## Ribosomal protein L15 (rpl15) in Danio rerio

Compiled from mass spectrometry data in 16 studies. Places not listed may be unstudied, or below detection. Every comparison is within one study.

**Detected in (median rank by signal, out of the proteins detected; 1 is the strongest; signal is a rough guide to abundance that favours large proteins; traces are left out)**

larva — rank 180 of 3700 (2 studies, 100 to 250)
larval trunk — rank 290 of 5700 (1 study)
endothelial cells — rank 200 of 2000 (1 study)
PAC2 cells — rank 400 of 6400 (1 study)
liver — rank 310 of 3000 (2 studies, 140 to 480)
embryo — rank 250 of 1500 (3 studies, 83 to 590)
testis — rank 520 of 1100 (1 study)
heart atrium — rank 500 of 830 (1 study)
heart — rank 710 of 1200 (1 study)
gastrointestinal tract — rank 940 of 1700 (1 study)
sperm — rank 1700 of 4700 (1 study)
eye — rank 1500 of 2700 (1 study)

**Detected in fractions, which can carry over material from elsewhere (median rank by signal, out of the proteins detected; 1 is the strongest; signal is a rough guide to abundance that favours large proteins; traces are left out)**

lens, cortex — rank 460 of 1600 (1 study)